Title: Fam174b Membrane protein FAM174B, Mus musculus

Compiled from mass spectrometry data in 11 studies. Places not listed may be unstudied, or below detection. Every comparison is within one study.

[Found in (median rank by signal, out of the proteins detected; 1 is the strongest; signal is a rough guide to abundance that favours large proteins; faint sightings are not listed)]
Paneth cells (Mus musculus with Salmonella enterica) [rank 1400 of 4600 (1 study)]
Paneth cells [rank 1400 of 4600 (1 study)]
pancreas [rank 2400 of 7400 (2 studies, 1400 to 3300)]
pancreatic islets [rank 3000 of 8400 (3 studies, 2200 to 3200)]
MIN6 cells [rank 4300 of 8300 (1 study)]
lung [rank 5700 of 9100 (2 studies, 4900 to 6400)]

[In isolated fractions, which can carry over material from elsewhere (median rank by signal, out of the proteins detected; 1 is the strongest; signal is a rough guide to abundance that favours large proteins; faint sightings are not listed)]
B16-F1R2 cells, extracellular vesicles [rank 280 of 1500 (1 study)]
B16-F1 cells, extracellular vesicles [rank 350 of 1500 (1 study)]

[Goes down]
cerulein-induced acute pancreatitis vs sham, in pancreas of mice: 1.5× (n=6)
high-fat diet, L-NAME and chronic hypoxia vs standard chow diet, in right ventricle of adult mice: 2× (n=4)